Title: WWP2 E3 ubiquitin-protein ligase in Gallus gallus [A0A1D5P8K6]

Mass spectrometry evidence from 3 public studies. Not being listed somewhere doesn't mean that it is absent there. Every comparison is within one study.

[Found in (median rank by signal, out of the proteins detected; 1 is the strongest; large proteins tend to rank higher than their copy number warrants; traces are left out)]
- bursa of Fabricius (Gallus gallus with Reticuloendotheliosis virus)	#3500 of 5600 (1 study)
- DT40 cells	#3700 of 6100 (1 study)

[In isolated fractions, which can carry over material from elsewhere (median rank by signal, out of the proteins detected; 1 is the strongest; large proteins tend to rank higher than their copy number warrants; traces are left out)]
- DT40 cells, chromatin	#1500 of 5700 (1 study)